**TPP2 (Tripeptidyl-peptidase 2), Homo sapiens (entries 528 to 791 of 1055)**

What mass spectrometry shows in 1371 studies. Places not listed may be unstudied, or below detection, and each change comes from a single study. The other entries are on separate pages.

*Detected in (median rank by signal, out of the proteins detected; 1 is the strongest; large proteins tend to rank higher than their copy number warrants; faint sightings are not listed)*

- blood outgrowth endothelial cells | rank 1800 of 8300 (1 study)
- Panc-1 cells | rank 1400 of 5300 (7 studies, 1000 to 2500)
- lung adenocarcinoma cells | rank 1700 of 7100 (2 studies, 1000 to 2300)
- low-grade serous ovarian carcinoma cell lines | rank 1500 of 5500 (1 study)
- H226 cells | rank 1100 of 3100 (1 study)
- A431/CCKBR cells | rank 1200 of 3500 (1 study)
- A549 cells (Homo sapiens with Human adenovirus C serotype 5) | rank 1500 of 5600 (1 study)
- SK-N-SH cells (Homo sapiens with Severe acute respiratory syndrome coronavirus 2) | rank 1400 of 4600 (1 study)
- hCMEC/D3 cells | rank 1500 of 5500 (2 studies, 1400 to 1500)
- drain fluid | rank 760 of 1500 (1 study)
- MCF7-TR cells | rank 1100 of 3100 (1 study)
- IMR-90 cells | rank 1700 of 7500 (1 study)
- left ventricle | rank 1400 of 5000 (5 studies, 860 to 2700)
- middle temporal gyrus | rank 1100 of 3200 (1 study)
- articular chondrocytes | rank 1700 of 7200 (1 study)
- H441 cells | rank 1800 of 7700 (2 studies, 1400 to 2100)
- pheochromocytoma cells | rank 1200 of 3600 (1 study)
- entorhinal cortex | rank 1400 of 4800 (1 study)
- spleen | rank 1200 of 3200 (1 study)
- transplanted colon organoids | rank 1400 of 4700 (1 study)
- HEK293A cells | rank 1300 of 4400 (1 study)
- patient-derived tumoroids | rank 1700 of 6600 (1 study)
- cytotrophoblast progenitor cells | rank 1100 of 2900 (1 study)
- EA.hy926 cells | rank 1800 of 7900 (2 studies, 1600 to 2000)
- PC-3 and PC-3M cells | rank 1100 of 2600 (1 study)
- umbilical cord blood | rank 970 of 2200 (1 study)
- cerebral cortex | rank 1500 of 5500 (5 studies, 870 to 2100)
- Caki-1 cells | rank 1200 of 3400 (1 study)
- upper respiratory tract swabs (Homo sapiens with Severe acute respiratory syndrome coronavirus 2) | rank 720 of 1200 (1 study)
- soleus muscle | rank 1400 of 4700 (2 studies, 1100 to 1800)
- HGEK-16 gingival keratinocytes (Homo sapiens with Aggregatibacter aphrophilus) | rank 1200 of 3300 (1 study)
- iPSC-derived astrocytes | rank 1700 of 6800 (4 studies, 1300 to 1900)
- HGEK-16 gingival keratinocytes (Homo sapiens with Aggregatibacter actinomycetemcomitans) | rank 1200 of 3300 (1 study)
- H1792 cells | rank 1100 of 2900 (1 study)
- HepAD38 cells | rank 1400 of 4400 (1 study)
- RPE1 cells | rank 1300 of 3800 (4 studies, 1100 to 2000)
- SK-HEP-1 cells | rank 1300 of 3600 (1 study)
- skeletal muscle fibers | rank 990 of 2200 (5 studies, 600 to 1300)
- ileum | rank 1300 of 3500 (1 study)
- ACHN cells | rank 1300 of 3400 (1 study)
- HK-2 cells (Homo sapiens with Severe acute respiratory syndrome coronavirus 2) | rank 1400 of 4300 (1 study)
- perirhinal cortex | rank 1500 of 4900 (1 study)
- glioma stem cells | rank 1800 of 7000 (3 studies, 1500 to 1800)
- SK-BR-3 cells | rank 1600 of 5600 (3 studies, 190 to 1700)
- mammary xenograft tumor (Homo sapiens with Mus musculus) | rank 2000 of 8100 (1 study)
- EGI-1 cells | rank 1700 of 5800 (1 study)
- A375R cells | rank 1600 of 5600 (1 study)
- HPAF-II cells | rank 1500 of 4900 (1 study)
- germinal vesicle oocytes | rank 1700 of 6000 (1 study)
- Calu-3 cells (Homo sapiens with Severe acute respiratory syndrome coronavirus 2) | rank 1900 of 7400 (4 studies, 1100 to 3800)
- BeWo b30 cells | rank 1400 of 4000 (1 study)
- thymus | rank 1200 of 3100 (1 study)
- motor cortex | rank 1200 of 3000 (1 study)
- occipital artery | rank 1400 of 4200 (1 study)
- KGN cells | rank 1400 of 4100 (3 studies, 690 to 1500)
- kidney cortex | rank 1500 of 4600 (2 studies, 1200 to 1800)
- skin organoid epidermis | rank 1900 of 7100 (1 study)
- cerebellum | rank 1400 of 3700 (5 studies, 980 to 1800)
- KURAMOCHI cells | rank 1600 of 5100 (1 study)
- breast tumor | rank 1500 of 4600 (5 studies, 1400 to 2800)
- CD4+ CAR-T cells | rank 1600 of 5100 (1 study)
- NBL-S cells | rank 1400 of 3900 (1 study)
- A549 cells | rank 1800 of 6400 (24 studies, middle half 1200 to 2300)
- gingival crevicular fluid (Homo sapiens with microbial community) | rank 1100 of 2500 (1 study)
- cardiac organoids | rank 1600 of 5200 (2 studies, 1300 to 2000)
- MCF-7 cells | rank 1600 of 4800 (26 studies, middle half 1100 to 2100)
- bone marrow | rank 1400 of 3800 (2 studies, 490 to 2300)
- thoracic aorta | rank 1900 of 6800 (1 study)
- Caki-2 cells | rank 1300 of 3300 (1 study)
- lung | rank 1400 of 4000 (8 studies, middle half 1000 to 1600)
- thyroid gland | rank 1400 of 4100 (2 studies, 1100 to 1800)
- CA1 region of hippocampus | rank 1600 of 5300 (1 study)
- T47D cells | rank 1600 of 4800 (7 studies, 430 to 2400)
- white matter | rank 1400 of 3600 (3 studies, 660 to 2000)
- granulosa cells | rank 1400 of 4000 (4 studies, 1100 to 1600)
- HD-MB03 cells | rank 1500 of 4300 (2 studies, 970 to 2000)
- umbilical vein endothelial cells | rank 1700 of 5400 (5 studies, 650 to 2400)
- SK-N-BE(2)-C cells | rank 1600 of 4700 (1 study)
- H4 cells | rank 1600 of 5100 (1 study)
- intermediate monocytes | rank 1500 of 4100 (1 study)
- double-positive cells | rank 1800 of 5800 (1 study)
- colon cancer cells | rank 1800 of 6100 (1 study)
- adrenal gland | rank 1800 of 6300 (3 studies, 1100 to 1900)
- 2102Ep cells | rank 1300 of 3200 (1 study)
- patient-derived glioblastoma cells | rank 1500 of 4100 (1 study)
- adipose-derived stem cells | rank 1300 of 3100 (1 study)
- epithelium overlying fibroblastic foci | rank 1200 of 2500 (1 study)
- iPSC-derived cardioids | rank 1600 of 4600 (1 study)
- WI-38 cells | rank 1200 of 2500 (1 study)
- heart | rank 1400 of 3500 (4 studies, 640 to 1800)
- SU-DIPGXIII cells | rank 1200 of 2600 (1 study)
- MFM223 and MDA-MB-231 cells | rank 1900 of 6900 (1 study)
- H4 neuroglioma cells | rank 1400 of 3500 (1 study)
- MelJuSo cells | rank 1700 of 5000 (2 studies, 1000 to 2300)
- ABC-1 cells | rank 1400 of 3300 (1 study)
- HGEK-16 gingival keratinocytes | rank 1300 of 3100 (1 study)
- A549-ACE2 cells | rank 1800 of 5700 (3 studies, 750 to 2800)
- urinary bladder | rank 1600 of 4600 (1 study)
- neurons | rank 1800 of 5800 (1 study)
- interventricular septum | rank 1800 of 5400 (1 study)
- C-28/I2 cells | rank 1500 of 3800 (1 study)
- BJ fibroblasts | rank 1200 of 2500 (1 study)
- muscle-tendon tissue | rank 1300 of 3000 (1 study)
- pancreatic cancer cells | rank 1900 of 6300 (3 studies, 1300 to 1900)
- A549-ACE2 cells (Homo sapiens with Severe acute respiratory syndrome coronavirus 2) | rank 1800 of 5700 (3 studies, 750 to 2700)
- NUGC cells | rank 1200 of 2200 (1 study)
- bile | rank 1100 of 2000 (2 studies, 900 to 1300)
- pancreatic ductal adenocarcinoma xenograft (Homo sapiens with Mus musculus) | rank 1300 of 2800 (1 study)
- podocytes | rank 1300 of 2700 (2 studies, 1000 to 1500)
- nasal secretions | rank 920 of 1400 (1 study)
- intestine | rank 1200 of 2600 (1 study)
- brown adipocytes | rank 1400 of 3100 (1 study)
- H1944 cells | rank 1300 of 2700 (1 study)
- coronary artery endothelial cells | rank 1700 of 4700 (3 studies, 930 to 2300)
- myotubes | rank 1200 of 2500 (3 studies, 740 to 1900)
- epidermis of skin equivalent | rank 1500 of 3700 (1 study)
- skeletal muscle | rank 1200 of 2200 (13 studies, middle half 900 to 1400)
- HPDE cells | rank 1300 of 2500 (1 study)
- iPSC-derived endothelial cells | rank 2000 of 6700 (1 study)
- AC16 cells | rank 2000 of 6500 (2 studies, 1800 to 2200)
- PANC-1 and stellate cell co-culture | rank 1200 of 2200 (1 study)
- teratoma | rank 1500 of 3400 (1 study)
- HSMM-C3 cells | rank 1600 of 4100 (1 study)
- 786-O cells | rank 1200 of 2200 (1 study)
- HGEK-16 gingival keratinocytes (Homo sapiens with Aggregatibacter aphrophilus with Aggregatibacter actinomycetemcomitans) | rank 1400 of 3300 (1 study)
- left ventricle myocardium | rank 1300 of 2700 (2 studies, 1200 to 1500)
- bone marrow mesenchymal progenitor cells | rank 1500 of 3500 (1 study)
- brain | rank 1700 of 4500 (4 studies, 1100 to 2100)
- SF188 cells | rank 1300 of 2800 (1 study)
- NLF cells | rank 1500 of 3600 (1 study)
- HCC1937 cells | rank 1600 of 4100 (1 study)
- imBMEP-A cells | rank 1500 of 3500 (1 study)
- cultured adipocytes | rank 2000 of 6000 (1 study)
- fibroblastic foci | rank 1300 of 2700 (1 study)
- meninges | rank 1300 of 2800 (2 studies, 760 to 1900)
- breast cell lines | rank 1200 of 2300 (1 study)
- brain organoids (Homo sapiens with Oropouche virus) | rank 1900 of 5200 (1 study)
- 143B cells | rank 1700 of 4500 (1 study)
- tear fluid | rank 1400 of 3100 (4 studies, 700 to 2000)
- intestinal organoid monolayers (Homo sapiens with microbial community) | rank 2100 of 6300 (1 study)
- epithelial cells | rank 1400 of 2900 (1 study)
- neuroepithelial stem cells | rank 1500 of 3200 (1 study)
- colorectal adenoma | rank 1900 of 5200 (2 studies, 1600 to 2200)
- HMy2.C1R cells | rank 2300 of 7700 (1 study)
- hippocampus | rank 1700 of 4200 (3 studies, 1100 to 1800)
- pancreatic tumor epithelium | rank 1500 of 3200 (1 study)
- MDA-MB-415 cells | rank 1700 of 4000 (1 study)
- ovary | rank 1600 of 3600 (2 studies, 1400 to 1800)
- circulating osteoprogenitor cells | rank 1400 of 2900 (1 study)
- olfactory neuroepithelial cells | rank 1500 of 2900 (1 study)
- tumor-associated macrophages | rank 1800 of 4700 (2 studies, 690 to 3000)
- olfactory mucosa | rank 1600 of 3300 (1 study)
- Huh-7 Lunet cells | rank 1400 of 2700 (1 study)
- substantia nigra | rank 1900 of 5000 (2 studies, 1300 to 2500)
- SeAx cells | rank 1600 of 3500 (1 study)
- HCA2 fibroblasts | rank 1200 of 2000 (1 study)
- LGG275 astrocytoma cells | rank 2000 of 5300 (1 study)
- QBI-293 cells | rank 2300 of 7000 (1 study)
- sonicate fluid | rank 1400 of 2700 (1 study)
- iPSC-derived midbrain progenitor cells | rank 2200 of 6700 (1 study)
- HFF-1 cells (Homo sapiens with Monkeypox virus) | rank 1500 of 3000 (1 study)
- Purkinje cells | rank 1600 of 3400 (1 study)
- SCC61 cells | rank 1600 of 3300 (1 study)
- right ventricle myocardium | rank 1400 of 2600 (1 study)
- uterine fluid | rank 1400 of 2400 (1 study)
- OMM2.5 cells | rank 1600 of 3400 (1 study)
- hepatocyte spheroids | rank 1600 of 3200 (3 studies, 1000 to 1700)
- anterior lens capsule | rank 2100 of 5500 (1 study)
- oocytes | rank 1200 of 1900 (1 study)
- left atrial appendage | rank 1300 of 2200 (1 study)
- NIH:OVCAR-3 cells | rank 2000 of 4900 (1 study)
- jejunal enteroids | rank 2300 of 6700 (1 study)
- cardiac fibroblasts | rank 1600 of 3200 (2 studies, 990 to 2200)
- CaOV3 cells | rank 2000 of 5000 (1 study)
- temporal artery | rank 1800 of 4200 (1 study)
- LN-229 cells | rank 1500 of 2900 (1 study)
- tonsil | rank 2000 of 5000 (1 study)
- adipocytes | rank 1700 of 3700 (2 studies, 530 to 2900)
- RD cells (Homo sapiens with Enterovirus A71) | rank 1400 of 2600 (1 study)
- epidermal keratinocytes | rank 1600 of 3400 (2 studies, 1400 to 1900)
- UMRC-2 cells | rank 1400 of 2400 (1 study)
- A549 cells (Homo sapiens with Severe acute respiratory syndrome coronavirus 2) | rank 1900 of 4500 (3 studies, 1400 to 2600)
- lung microvascular endothelial cells | rank 1900 of 4600 (1 study)
- bronchoalveolar lavage fluid | rank 1500 of 2800 (2 studies, 520 to 2500)
- frontal cortex | rank 1800 of 3900 (4 studies, 1600 to 2500)
- diffuse intrinsic pontine glioma cells | rank 1500 of 2600 (1 study)
- RMG-1 cells | rank 1500 of 2500 (1 study)
- occipital cortex | rank 1800 of 3800 (1 study)
- kidney tubules | rank 2100 of 5000 (1 study)
- visceral adipose tissue | rank 1500 of 2500 (1 study)
- stem cell-derived islets | rank 2000 of 4700 (1 study)
- HCT-15 cells | rank 2300 of 5900 (2 studies, 1500 to 3100)
- pancreas | rank 1500 of 2600 (5 studies, 750 to 2200)
- OV81.2 cells | rank 2500 of 7200 (1 study)
- AC16 cells (Homo sapiens with Severe acute respiratory syndrome coronavirus 2) | rank 2000 of 4400 (1 study)
- frontal lobe | rank 1600 of 3000 (1 study)
- jejunal mucosa | rank 2400 of 6400 (1 study)
- SQ20B cells | rank 1700 of 3200 (1 study)
- chronic lymphocytic leukemia cells | rank 1900 of 3800 (3 studies, 930 to 1900)
- exocrine pancreas | rank 2300 of 5800 (2 studies, 1800 to 2900)
- cardiac microtissue | rank 1800 of 3300 (1 study)
- HMEC-1 cells | rank 1800 of 3300 (1 study)
- IMR-32 cells | rank 1700 of 3200 (1 study)
- kidney | rank 1900 of 3900 (5 studies, 1400 to 2400)
- HepaRG cells | rank 1500 of 2400 (1 study)
- cortical plate | rank 1600 of 2600 (1 study)
- induced hepatocytes | rank 2400 of 5900 (1 study)
- Calu-3 cells | rank 2700 of 7400 (2 studies, 1600 to 3800)
- kidney organoids | rank 1900 of 3800 (2 studies, 1800 to 2100)
- aortic valve | rank 1900 of 3800 (1 study)
- olfactory bulb | rank 1700 of 3000 (2 studies, 1500 to 2000)
- medulla oblongata | rank 1700 of 2900 (1 study)
- NCI-H838 cells | rank 1800 of 3100 (1 study)
- skin | rank 1900 of 3600 (8 studies, middle half 1400 to 2300)
- high-grade glioma | rank 2200 of 4600 (1 study)
- craniopharyngioma | rank 1900 of 3600 (1 study)
- OVCAR-3 cells | rank 3000 of 8700 (2 studies, 2200 to 3800)
- esophageal epithelium | rank 1600 of 2500 (1 study)
- glioblastoma primary cells | rank 1800 of 3200 (1 study)
- subcutaneous adipose tissue | rank 2300 of 4800 (2 studies, 2000 to 2500)
- parietal cortex | rank 2000 of 3700 (1 study)
- sputum | rank 1700 of 2600 (1 study)
- intrahepatic cholangiocarcinoma cell lines | rank 1700 of 2700 (1 study)
- brainstem | rank 2100 of 4000 (1 study)
- BT12 cells | rank 1600 of 2400 (1 study)
- ascending colon | rank 1600 of 2300 (1 study)
- ReN-derived astrocytes | rank 1600 of 2300 (1 study)
- stratum corneum | rank 2000 of 3500 (1 study)
- anus | rank 1700 of 2600 (1 study)
- myocardium | rank 1800 of 2800 (1 study)
- SK-MEL-239 cells | rank 2300 of 4700 (1 study)
- carotid atherosclerotic plaque | rank 2200 of 4400 (1 study)
- SK-MEL-2 cells | rank 2700 of 6600 (1 study)
- jejunal enterocytes | rank 2700 of 6200 (1 study)
- NCI-H2030 cells | rank 2500 of 5600 (2 studies, 2400 to 2700)
- ECRF24 cells | rank 2000 of 3300 (1 study)
- paraganglioma | rank 2000 of 3500 (1 study)
- iPSC-derived midbrain dopaminergic neurons | rank 2800 of 6800 (2 studies, 2700 to 2900)
- differentiated neurons | rank 2000 of 3200 (1 study)
- epidermis | rank 1800 of 2600 (1 study)
- colon submucosa/wall | rank 1900 of 3000 (1 study)
- mitral valve | rank 1900 of 3000 (1 study)
- bile duct | rank 2400 of 4600 (1 study)
- C3A cells | rank 2100 of 3400 (1 study)
- UPMD2 cells | rank 2000 of 3200 (1 study)
- dentate gyrus | rank 2500 of 4900 (1 study)
- endometrium | rank 2300 of 4000 (1 study)
- JSQ-3 cells | rank 2100 of 3300 (1 study)
- TIG-3 cells | rank 3000 of 6700 (1 study)
- A549-ACE2 cells (Homo sapiens with Severe acute respiratory syndrome-related coronavirus) | rank 2800 of 5700 (1 study)
- HSC-6 cells | rank 2100 of 3200 (1 study)
- temporal lobe | rank 2300 of 3800 (1 study)
- Huh7 xenograft tumor (Homo sapiens with Mus musculus) | rank 2500 of 4400 (1 study)
- Expi293F cells | rank 2200 of 3400 (1 study)
- EBC-1 cells | rank 3200 of 7100 (1 study)
- hepatocyte-like cells | rank 2200 of 3300 (1 study)
- HMC3 cells | rank 3500 of 8100 (2 studies, 1600 to 5500)
- oral squamous cell carcinoma | rank 3000 of 4600 (1 study)
- skin tumor | rank 3700 of 6500 (1 study)
- OV231 cells | rank 4500 of 7200 (1 study)

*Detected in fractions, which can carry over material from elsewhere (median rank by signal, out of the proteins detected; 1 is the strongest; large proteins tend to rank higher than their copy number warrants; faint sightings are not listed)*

- retina, lysis buffer extract | rank 110 of 4400 (1 study)
- HNSCC cell lines, culture medium | rank 100 of 3000 (1 study)
- DiFi cells, extracellular nanoparticles | rank 67 of 1300 (1 study)
- fetal cortex cerebroids, insoluble extracellular matrix fraction | rank 93 of 2500 (1 study)